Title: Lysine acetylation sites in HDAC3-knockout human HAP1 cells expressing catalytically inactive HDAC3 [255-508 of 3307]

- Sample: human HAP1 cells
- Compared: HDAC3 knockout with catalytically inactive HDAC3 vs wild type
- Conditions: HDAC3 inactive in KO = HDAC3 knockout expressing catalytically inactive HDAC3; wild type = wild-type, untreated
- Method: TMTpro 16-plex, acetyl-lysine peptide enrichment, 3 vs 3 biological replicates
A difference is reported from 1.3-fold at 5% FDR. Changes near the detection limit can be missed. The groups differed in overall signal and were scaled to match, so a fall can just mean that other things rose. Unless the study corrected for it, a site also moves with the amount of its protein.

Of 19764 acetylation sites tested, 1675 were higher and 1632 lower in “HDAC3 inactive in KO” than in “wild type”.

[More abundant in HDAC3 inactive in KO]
Zinc finger protein 608 (ZNF608 K727) [Q9ULD9]: 2.2×, 2/2 agree; Nucleolar and coiled-body phosphoprotein 1 (NOLC1 K158) [Q14978]: 2.2×, 2/2 agree; Nucleophosmin (NPM1 K273) [P06748]: 2.2×, 3/3 agree; Bromodomain-containing protein 4 (BRD4 K1177) [O60885]: 2.2×, 3/3 agree; Mediator of DNA damage checkpoint protein 1 (MDC1 K616) [Q14676]: 2.2×, 2/2 agree; Nucleophosmin (NPM1 K248) [P06748]: 2.2×, 3/3 agree; Vimentin (VIM K402) [P08670]: 2.2×, 3/3 agree; Hypermethylated in cancer 2 protein (HIC2 K587) [Q96JB3]: 2.2×, 3/3 agree; Thymosin beta-4 (TMSB4X K39) [P62328]: 2.2×, 3/3 agree; AT-rich interactive domain-containing protein 3B (ARID3B K45) [Q8IVW6]: 2.2×, 3/3 agree; Recombining binding protein suppressor of hairless (RBPJ K64) [Q06330]: 2.2×, 3/3 agree; Hyaluronan mediated motility receptor (HMMR K419) [O75330]: 2.2×, 2/2 agree; Zinc finger MYM-type protein 3 (ZMYM3 K847) [Q14202]: 2.2×, 2/2 agree; Transcriptional activator MN1 (MN1 K857) [Q10571]: 2.2×, 3/3 agree; CCAAT/enhancer-binding protein zeta (CEBPZ K695) [Q03701]: 2.2×, 3/3 agree; Ras-responsive element-binding protein 1 (RREB1 K948) [Q92766]: 2.2×, 3/3 agree; RNA exonuclease 4 (REXO4 K278) [Q9GZR2]: 2.2×, 3/3 agree; Ribosomal RNA small subunit methyltransferase NEP1 (EMG1 K59) [Q92979]: 2.2×, 2/2 agree; Transcriptional activator MN1 (MN1 K1178) [Q10571]: 2.1×, 3/3 agree; Ankyrin repeat domain-containing protein 11 (ANKRD11 K1808) [Q6UB99]: 2.1×, 3/3 agree; Ras-responsive element-binding protein 1 (RREB1 K1400) [Q92766]: 2.1×, 3/3 agree; Annexin A1 (ANXA1 K287) [P04083]: 2.1×, 3/3 agree; Hematopoietic lineage cell-specific protein (HCLS1 K123) [P14317]: 2.1×, 3/3 agree.
Filamin-C (FLNC K1907) [Q14315]: 2.1×, 2/2 agree; Serum response factor-binding protein 1 (SRFBP1 K234) [Q8NEF9]: 2.1×, 2/2 agree; Zinc finger protein 292 (ZNF292 K2549) [O60281]: 2.1×, 3/3 agree; Actin, cytoplasmic 1 (ACTB K213) [P60709]: 2.1×, 3/3 agree; RNA-binding protein MEX3A (MEX3A K114) [A1L020]: 2.1×, 3/3 agree; Hematopoietic lineage cell-specific protein (HCLS1 K223) [P14317]: 2.1×, 3/3 agree; Nuclear receptor corepressor 2 (NCOR2 K2290) [Q9Y618]: 2.1×, 2/2 agree; Protein RRP5 homolog (PDCD11 K1363) [Q14690]: 2.1×, 3/3 agree; Nucleophosmin (NPM1 K215) [P06748]: 2.1×, 3/3 agree; Transcription factor Gibbin (AHDC1 K1418) [Q5TGY3]: 2.1×, 3/3 agree; Cysteine and glycine-rich protein 2 (CSRP2 K112) [Q16527]: 2.1×, 3/3 agree; Mediator of DNA damage checkpoint protein 1 (MDC1 K812) [Q14676]: 2.1×, 3/3 agree; Testin (TES K298) [Q9UGI8]: 2.1×, 2/2 agree; Protein C-ets-1 (ETS1 K245) [P14921]: 2.1×, 3/3 agree; Zinc finger MIZ domain-containing protein 1 (ZMIZ1 K843) [Q9ULJ6]: 2.1×, 3/3 agree; Nuclear receptor corepressor 1 (NCOR1 K1184) [O75376]: 2.1×, 2/2 agree; Guanine nucleotide-binding protein-like 3 (GNL3 K128) [Q9BVP2]: 2.1×, 3/3 agree; H/ACA ribonucleoprotein complex subunit DKC1 (DKC1 K291) [O60832]: 2.1×, 3/3 agree; ATP-dependent RNA helicase DDX42 (DDX42 K700) [Q86XP3]: 2.1×, 2/2 agree; Nuclear receptor corepressor 1 (NCOR1 K2323) [O75376]: 2.1×, 2/2 agree; AT-rich interactive domain-containing protein 1A (ARID1A K1808) [O14497]: 2.1×, 3/3 agree; Leucine, glutamate and lysine rich 1 (LEKR1 K43) [Q6ZMV7]: 2.1×, 2/2 agree; WASH complex subunit FAM21C (FAM21C K402) [A0A0A0MR88]: 2.1×, 3/3 agree.
Long-chain-fatty-acid--CoA ligase 4 (ACSL4 K117) [O60488]: 2.1×, 3/3 agree; Zinc finger CCHC domain-containing protein 7 (ZCCHC7 K72) [Q8N3Z6]: 2.1×, 3/3 agree; Transcriptional activator GLI3 (GLI3 K32) [P10071]: 2.1×, 2/2 agree; Cysteine and glycine-rich protein 1 (CSRP1 K84) [P21291]: 2.1×, 3/3 agree; Fidgetin (FIGN K377) [Q5HY92]: 2.1×, 3/3 agree; Protein disulfide-isomerase (P4HB K326) [P07237]: 2.1×, 2/2 agree; Nucleophosmin (NPM1 K73) [P06748]: 2.1×, 3/3 agree; Annexin A1 (ANXA1 K269) [P04083]: 2.1×, 2/2 agree; Nucleolar and coiled-body phosphoprotein 1 (NOLC1 K76) [Q14978]: 2.1×, 3/3 agree; Sequestosome-1 (SQSTM1 K141) [Q13501]: 2.1×, 2/2 agree; Nucleolar and coiled-body phosphoprotein 1 (NOLC1 K155) [Q14978]: 2.1×, 2/2 agree; Galectin-1 (LGALS1 K108) [P09382]: 2.1×, 3/3 agree; Sal-like protein 2 (SALL2 K402) [Q9Y467]: 2.1×, 3/3 agree; Microtubule-actin cross-linking factor 1, isoforms 1/2/3/4/5 (MACF1 K2145) [Q9UPN3-2]: 2×, 3/3 agree; SWI/SNF complex subunit SMARCC1 (SMARCC1 K354) [Q92922]: 2×, 3/3 agree; Ski oncogene (SKI K349) [P12755]: 2×, 2/2 agree; SWI/SNF complex subunit SMARCC1 (SMARCC1 K401) [Q92922]: 2×, 3/3 agree; Protein SDA1 homolog (SDAD1 K131) [Q9NVU7]: 2×, 2/2 agree; Insulin-like growth factor 2 mRNA-binding protein 1 (IGF2BP1 K345) [Q9NZI8]: 2×, 3/3 agree; Zinc finger protein 724 (ZNF724 K149) [A8MTY0]: 2×, 2/2 agree; Cytochrome c (CYCS K14) [P99999]: 2×, 3/3 agree; Nestin (NES K543) [P48681]: 2×, 3/3 agree; Ubiquitin-like protein ISG15 (ISG15 K35) [P05161]: 2×, 3/3 agree.
CCAAT/enhancer-binding protein zeta (CEBPZ K13) [Q03701]: 2×, 2/2 agree; Protein AF-10 (MLLT10 K1059) [P55197]: 2×, 3/3 agree; Mitochondrial glutamate carrier 1 (SLC25A22 K83) [Q9H936]: 2×, 3/3 agree; Retinoic acid-induced protein 1 (RAI1 K77) [Q7Z5J4]: 2×, 3/3 agree; Guanine nucleotide-binding protein-like 3 (GNL3 K135) [Q9BVP2]: 2×, 3/3 agree; Centromere protein F (CENPF K1334) [P49454]: 2×, 2/2 agree; SWI/SNF complex subunit SMARCC1 (SMARCC1 K772) [Q92922]: 2×, 3/3 agree; Zinc finger MYM-type protein 3 (ZMYM3 K804) [Q14202]: 2×, 2/2 agree; Anillin (ANLN K237) [Q9NQW6]: 2×, 3/3 agree; Probable JmjC domain-containing histone demethylation protein 2C (JMJD1C K1445) [Q15652]: 2×, 2/2 agree; MYND-type zinc finger-containing chromatin reader ZMYND8 (ZMYND8 K200) [Q9ULU4]: 2×, 2/2 agree; Nucleophosmin (NPM1 K250) [P06748]: 2×, 3/3 agree; Filamin-C (FLNC K1394) [Q14315]: 2×, 2/2 agree; Mediator of RNA polymerase II transcription subunit 12-like protein (MED12L K91) [Q86YW9]: 2×, 3/3 agree; Pogo transposable element with ZNF domain (POGZ K651) [Q7Z3K3]: 2×, 2/2 agree; Chromodomain-helicase-DNA-binding protein 7 (CHD7 K2186) [Q9P2D1]: 2×, 3/3 agree; SWI/SNF complex subunit SMARCC1 (SMARCC1 K608) [Q92922]: 2×, 3/3 agree; Centromere protein F (CENPF K1687) [P49454]: 2×, 3/3 agree; Cleavage and polyadenylation specificity factor subunit 1 (CPSF1 K420) [Q10570]: 2×, 3/3 agree; CASP8-associated protein 2 (CASP8AP2 K1212) [Q9UKL3]: 2×, 3/3 agree; Sal-like protein 2 (SALL2 K698) [Q9Y467]: 2×, 2/2 agree; Filamin-A (FLNA K338) [P21333]: 2×, 3/3 agree; Nuclear receptor corepressor 2 (NCOR2 K959) [Q9Y618]: 2×, 3/3 agree.
Bromodomain-containing protein 4 (BRD4 K585) [O60885]: 2×, 3/3 agree; Large ribosomal subunit protein uL16m (MRPL16 K155) [Q9NX20]: 2×, 2/2 agree; E3 SUMO-protein ligase RanBP2 (RANBP2 K1963) [P49792]: 2×, 3/3 agree; Interleukin enhancer-binding factor 2 (ILF2 K364) [Q12905]: 2×, 3/3 agree; Zinc finger protein 292 (ZNF292 K2612) [O60281]: 2×, 3/3 agree; Nuclear receptor corepressor 2 (NCOR2 K2076) [Q9Y618]: 2×, 2/2 agree; Transducin-like enhancer protein 4 (TLE4 K230) [Q04727]: 2×, 3/3 agree; Little elongation complex subunit 1 (ICE1 K1218) [Q9Y2F5]: 2×, 3/3 agree; Treacle protein (TCOF1 K261) [Q13428]: 2×, 3/3 agree; Telomere-associated protein RIF1 (RIF1 K1699) [Q5UIP0]: 2×, 2/2 agree; Zinc finger CCHC domain-containing protein 8 (ZCCHC8 K160) [Q6NZY4]: 2×, 2/2 agree; Nucleolar and coiled-body phosphoprotein 1 (NOLC1 K396) [Q14978]: 2×, 3/3 agree; Zyxin (ZYX K279) [Q15942]: 2×, 3/3 agree; Nipped-B-like protein (NIPBL K907) [Q6KC79]: 2×, 3/3 agree; G-protein coupled receptor-associated sorting protein 2 (GPRASP2 K363) [Q96D09]: 2×, 2/2 agree; Centromere protein F (CENPF K1341) [P49454]: 2×, 3/3 agree; Thioredoxin domain-containing protein 5 (TXNDC5 K140) [Q8NBS9]: 2×, 3/3 agree; Holliday junction recognition protein (HJURP K681) [Q8NCD3]: 2×, 3/3 agree; Vimentin (VIM K120) [P08670]: 2×, 3/3 agree; Zinc finger protein 292 (ZNF292 K2620) [O60281]: 2×, 3/3 agree; Zinc finger protein 646 (ZNF646 K1191) [O15015]: 2×, 3/3 agree; B-cell CLL/lymphoma 9-like protein (BCL9L K1334) [Q86UU0]: 2×, 3/3 agree; Mediator of DNA damage checkpoint protein 1 (MDC1 K1016) [Q14676]: 2×, 3/3 agree.
Nucleophosmin (NPM1 K202) [P06748]: 2×, 2/2 agree; Zinc finger protein 724 (ZNF724 K532) [A8MTY0]: 2×, 2/2 agree; Zinc finger homeobox protein 3 (ZFHX3 K1194) [Q15911]: 2×, 2/2 agree; Protein LLP homolog (LLPH K61) [Q9BRT6]: 2×, 3/3 agree; Ribosome-binding protein 1 (RRBP1 K240) [Q9P2E9]: 1.9×, 2/2 agree; Alpha-actinin-4 (ACTN4 K323) [O43707]: 1.9×, 3/3 agree; Hsc70-interacting protein (ST13 K63) [P50502]: 1.9×, 3/3 agree; SWI/SNF complex subunit SMARCC1 (SMARCC1 K806) [Q92922]: 1.9×, 3/3 agree; Cleavage stimulation factor subunit 3 (CSTF3 K114) [Q12996]: 1.9×, 3/3 agree; Peroxiredoxin-6 (PRDX6 K215) [P30041]: 1.9×, 3/3 agree; Vimentin (VIM K235) [P08670]: 1.9×, 3/3 agree; Protein TASOR (TASOR K570) [Q9UK61]: 1.9×, 2/2 agree.

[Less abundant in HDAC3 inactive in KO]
Spectrin alpha chain, non-erythrocytic 1 (SPTAN1 K310) [Q13813]: 1.9×, 3/3 agree; Phosphoglycerate kinase 1 (PGK1 K272) [P00558]: 1.9×, 3/3 agree; Tumor protein D52 (TPD52 K102) [P55327]: 1.9×, 2/2 agree; Creatine kinase B-type (CKB K101) [P12277]: 1.9×, 3/3 agree; Carnitine O-palmitoyltransferase 1, liver isoform (CPT1A K634) [P50416]: 1.9×, 3/3 agree; Eukaryotic translation initiation factor 1 (EIF1 K109) [P41567]: 1.9×, 2/2 agree; Sorcin (SRI K146) [P30626]: 1.9×, 3/3 agree; Diphosphoinositol polyphosphate phosphohydrolase 3-beta (NUDT11 K133) [Q96G61]: 1.9×, 3/3 agree; Aspartate--tRNA ligase, cytoplasmic (DARS1 K126) [P14868]: 1.9×, 3/3 agree; Peptidyl-prolyl cis-trans isomerase FKBP4 (FKBP4 K35) [Q02790]: 1.9×, 3/3 agree; Sepiapterin reductase (SPR K230) [P35270]: 1.9×, 3/3 agree.
Metallothionein-2 (MT2A K51) [P02795]: 1.9×, 3/3 agree; Acidic leucine-rich nuclear phosphoprotein 32 family member E (ANP32E K113) [Q9BTT0]: 1.9×, 3/3 agree; Carbonyl reductase [NADPH] 1 (CBR1 K148) [P16152]: 1.9×, 3/3 agree; ATP-dependent 6-phosphofructokinase, muscle type (PFKM K615) [P08237]: 1.9×, 3/3 agree; Hydroxyacyl-coenzyme A dehydrogenase, mitochondrial (HADH K206) [Q16836]: 1.9×, 3/3 agree; Creatine kinase B-type (CKB K307) [P12277]: 1.9×, 3/3 agree; Transgelin-2 (TAGLN2 K17) [P37802]: 1.9×, 3/3 agree; Zinc finger protein 536 (ZNF536 K629) [O15090]: 1.9×, 3/3 agree; Stathmin (STMN1 K119) [P16949]: 1.9×, 3/3 agree; Death-associated protein 1 (DAP K29) [P51397]: 1.9×, 3/3 agree; 3'(2'),5'-bisphosphate nucleotidase 1 (BPNT1 K49) [O95861]: 1.9×, 2/2 agree.
E3 ubiquitin-protein ligase ZFP91 (ZFP91 K364) [Q96JP5]: 1.9×, 2/2 agree; Thymidylate kinase (DTYMK K59) [P23919]: 1.9×, 3/3 agree; Fumarate hydratase, mitochondrial (FH K100) [P07954]: 1.9×, 2/2 agree; Protein NipSnap homolog 2 (NIPSNAP2 K67) [O75323]: 1.9×, 2/2 agree; Mitochondrial fission 1 protein (FIS1 K46) [Q9Y3D6]: 1.9×, 3/3 agree; Beta-2-microglobulin (B2M K68) [P61769]: 1.9×, 2/2 agree; Lymphokine-activated killer T-cell-originated protein kinase (PBK K161) [Q96KB5]: 1.9×, 3/3 agree; ATP-dependent 6-phosphofructokinase, muscle type (PFKM K372) [P08237]: 1.9×, 3/3 agree; Prelamin-A/C (LMNA K208) [P02545]: 1.9×, 3/3 agree; Homeobox protein cut-like 1 (CUX1 K852) [P39880]: 1.9×, 3/3 agree; Ubiquitin-like modifier-activating enzyme 1 (UBA1 K980) [P22314]: 1.9×, 3/3 agree.
Fragile X messenger ribonucleoprotein 1 (FMR1 K353) [Q06787]: 1.9×, 3/3 agree; Leucine-rich repeat-containing protein 40 (LRRC40 K132) [Q9H9A6]: 1.9×, 2/2 agree; Heat shock 70 kDa protein 4L (HSPA4L K677) [O95757]: 1.9×, 2/2 agree; Serine/threonine-protein phosphatase 5 (PPP5C K130) [P53041]: 1.9×, 3/3 agree; Heat shock 70 kDa protein 4L (HSPA4L K436) [O95757]: 1.9×, 3/3 agree; Kinesin-1 heavy chain (KIF5B K548) [P33176]: 1.9×, 3/3 agree; PDZ and LIM domain protein 1 (PDLIM1 K241) [O00151]: 1.9×, 3/3 agree; Histone PARylation factor 1 (HPF1 K7) [Q9NWY4]: 1.9×, 2/2 agree; Inorganic pyrophosphatase (PPA1 K228) [Q15181]: 1.9×, 2/2 agree; Diphosphoinositol polyphosphate phosphohydrolase 3-beta (NUDT11 K17) [Q96G61]: 1.9×, 3/3 agree; Carbonic anhydrase 2 (CA2 K39) [P00918]: 1.9×, 2/2 agree.
Leukotriene A-4 hydrolase (LTA4H K20) [P09960]: 1.9×, 2/2 agree; Inosine triphosphate pyrophosphatase (ITPA K172) [Q9BY32]: 1.9×, 3/3 agree; BRO1 domain-containing protein BROX (BROX K322) [Q5VW32]: 1.9×, 2/2 agree; 14 kDa phosphohistidine phosphatase (PHPT1 K86) [Q9NRX4]: 1.9×, 3/3 agree; Leukotriene A-4 hydrolase (LTA4H K414) [P09960]: 1.9×, 3/3 agree; Phosphoglycerate kinase 1 (PGK1 K191) [P00558]: 1.9×, 3/3 agree; Pyridine nucleotide-disulfide oxidoreductase domain-containing protein 1 (PYROXD1 K201) [Q8WU10]: 1.8×, 3/3 agree; Eukaryotic translation initiation factor 2A (EIF2A K164) [Q9BY44]: 1.8×, 3/3 agree; Ubiquitin-conjugating enzyme E2 T (UBE2T K48) [Q9NPD8]: 1.8×, 2/2 agree; Cytoplasmic dynein 1 heavy chain 1 (DYNC1H1 K3252) [Q14204]: 1.8×, 2/2 agree; Radixin (RDX K162) [P35241]: 1.8×, 2/2 agree.
Creatine kinase B-type (CKB K247) [P12277]: 1.8×, 3/3 agree; Heat shock 70 kDa protein 4L (HSPA4L K799) [O95757]: 1.8×, 2/2 agree; Heat shock 70 kDa protein 4L (HSPA4L K774) [O95757]: 1.8×, 3/3 agree; Acylphosphatase-1 (ACYP1 K25) [P07311]: 1.8×, 2/2 agree; Armadillo repeat-containing protein 6 (ARMC6 K122) [Q6NXE6]: 1.8×, 3/3 agree; T-box transcription factor TBX5 (TBX5 K339) [Q99593]: 1.8×, 3/3 agree; Ribosomal protein eL22-like (RPL22L1 K101) [Q6P5R6]: 1.8×, 3/3 agree; Calpain small subunit 1 (CAPNS1 K244) [P04632]: 1.8×, 3/3 agree; Proteasome subunit alpha type-7 (PSMA7 K115) [O14818]: 1.8×, 3/3 agree; Glycogen debranching enzyme (AGL K1358) [P35573]: 1.8×, 3/3 agree; Myocyte-specific enhancer factor 2A (MEF2A K498) [Q02078]: 1.8×, 3/3 agree.
Dihydrofolate reductase (DHFR K174) [P00374]: 1.8×, 2/2 agree; Unconventional myosin-X (MYO10 K1434) [Q9HD67]: 1.8×, 2/2 agree; Prelamin-A/C (LMNA K180) [P02545]: 1.8×, 3/3 agree; Peptidyl-prolyl cis-trans isomerase FKBP4 (FKBP4 K354) [Q02790]: 1.8×, 3/3 agree; Biliverdin reductase A (BLVRA K209) [P53004]: 1.8×, 3/3 agree; Prefoldin subunit 3 (VBP1 K52) [P61758]: 1.8×, 3/3 agree; Porphobilinogen deaminase (HMBS K157) [P08397]: 1.8×, 3/3 agree; Vacuolar protein sorting-associated protein 29 (VPS29 K21) [Q9UBQ0]: 1.8×, 3/3 agree; Leucine-rich repeat-containing protein 41 (LRRC41 K375) [Q15345]: 1.8×, 2/2 agree; Oligoribonuclease, mitochondrial (REXO2 K148) [Q9Y3B8]: 1.8×, 2/2 agree; Peptidyl-prolyl cis-trans isomerase FKBP4 (FKBP4 K390) [Q02790]: 1.8×, 3/3 agree.
Pyridoxine-5'-phosphate oxidase (PNPO K100) [Q9NVS9]: 1.8×, 2/2 agree; DNA excision repair protein ERCC-6-like (ERCC6L K409) [Q2NKX8]: 1.8×, 2/2 agree; 5-hydroxymethyl-dUMP N-hydrolase (DNPH1 K113) [O43598]: 1.8×, 2/2 agree; Structural maintenance of chromosomes protein 4 (SMC4 K905) [Q9NTJ3]: 1.8×, 3/3 agree; Non-selective voltage-gated ion channel VDAC3 (VDAC3 K61) [Q9Y277]: 1.8×, 3/3 agree; ATP-binding cassette sub-family F member 2 (ABCF2 K461) [Q9UG63]: 1.8×, 2/2 agree; Triosephosphate isomerase (TPI1 K194) [P60174]: 1.8×, 3/3 agree; Ubiquitin-like modifier-activating enzyme 5 (UBA5 K99) [Q9GZZ9]: 1.8×, 2/2 agree; Apoptosis regulator BAX (BAX K64) [Q07812]: 1.8×, 2/2 agree; Brain acid soluble protein 1 (BASP1 K18) [P80723]: 1.8×, 3/3 agree; OCIA domain-containing protein 1 (OCIAD1 K101) [Q9NX40]: 1.8×, 3/3 agree.
WAS/WASL-interacting protein family member 3 (WIPF3 K447) [A6NGB9]: 1.8×, 2/2 agree; Tyrosine-protein phosphatase non-receptor type 11 (PTPN11 K129) [Q06124]: 1.8×, 2/2 agree; Zinc finger protein 503 (ZNF503 K209) [Q96F45]: 1.8×, 3/3 agree; Sorbitol dehydrogenase (SORD K87) [Q00796]: 1.8×, 2/2 agree; Heat shock 70 kDa protein 1A (HSPA1A K88) [P0DMV8]: 1.8×, 3/3 agree; Glycogen debranching enzyme (AGL K1482) [P35573]: 1.8×, 3/3 agree; Heat shock 70 kDa protein 1A (HSPA1A K328) [P0DMV8]: 1.8×, 3/3 agree; Serine/threonine-protein kinase DCLK1 (DCLK1 K54) [O15075]: 1.8×, 2/2 agree; Serine/threonine-protein kinase PAK 2 (PAK2 K136) [Q13177]: 1.8×, 3/3 agree; Signal recognition particle subunit SRP72 (SRP72 K403) [O76094]: 1.8×, 2/2 agree; Ubiquitin-conjugating enzyme E2 N (UBE2N K92) [P61088]: 1.8×, 3/3 agree.
Fructose-bisphosphate aldolase A (ALDOA K342) [P04075]: 1.8×, 3/3 agree; Programmed cell death protein 4 (PDCD4 K115) [Q53EL6]: 1.8×, 3/3 agree; Protein phosphatase 1 regulatory subunit 14A (PPP1R14A K98) [Q96A00]: 1.8×, 3/3 agree; Transaldolase (TALDO1 K292) [P37837]: 1.8×, 3/3 agree; Serine/threonine-protein kinase DCLK1 (DCLK1 K280) [O15075]: 1.8×, 2/2 agree; Malate dehydrogenase, mitochondrial (MDH2 K74) [P40926]: 1.8×, 3/3 agree; Ornithine aminotransferase, mitochondrial (OAT K155) [P04181]: 1.8×, 3/3 agree; Rho GDP-dissociation inhibitor 1 (ARHGDIA K105) [P52565]: 1.8×, 3/3 agree; Spectrin alpha chain, non-erythrocytic 1 (SPTAN1 K637) [Q13813]: 1.8×, 3/3 agree; ATP-citrate synthase (ACLY K166) [P53396]: 1.8×, 3/3 agree; T-complex protein 1 subunit beta (CCT2 K176) [P78371]: 1.8×, 3/3 agree.
Inorganic pyrophosphatase (PPA1 K22) [Q15181]: 1.8×, 3/3 agree; Acylphosphatase-1 (ACYP1 K58) [P07311]: 1.8×, 2/2 agree; Ubiquitin-conjugating enzyme E2 L3 (UBE2L3 K20) [P68036]: 1.8×, 3/3 agree; Kinesin-1 heavy chain (KIF5B K679) [P33176]: 1.8×, 2/2 agree; Acireductone dioxygenase (ADI1 K73) [Q9BV57]: 1.8×, 3/3 agree; Phosphoglycerate kinase 1 (PGK1 K11) [P00558]: 1.8×, 3/3 agree; Phosphoglycerate kinase 1 (PGK1 K220) [P00558]: 1.8×, 3/3 agree; Serine-threonine kinase receptor-associated protein (STRAP K100) [Q9Y3F4]: 1.8×, 2/2 agree; Bleomycin hydrolase (BLMH K244) [Q13867]: 1.8×, 3/3 agree; Programmed cell death protein 5 (PDCD5 K105) [O14737]: 1.8×, 3/3 agree; Isoaspartyl peptidase/L-asparaginase (ASRGL1 K159) [Q7L266]: 1.8×, 2/2 agree.
Parkinson disease protein 7 (PARK7 K148) [Q99497]: 1.8×, 2/2 agree; Phosphatidylinositol transfer protein beta isoform (PITPNB K50) [P48739]: 1.8×, 2/2 agree; Signal recognition particle subunit SRP72 (SRP72 K84) [O76094]: 1.8×, 3/3 agree; RNA polymerase-associated protein RTF1 homolog (RTF1 K660) [Q92541]: 1.8×, 3/3 agree; Nucleoside diphosphate kinase B (NME2 K31) [P22392]: 1.8×, 3/3 agree; Ubiquitin-conjugating enzyme E2 T (UBE2T K191) [Q9NPD8]: 1.8×, 3/3 agree.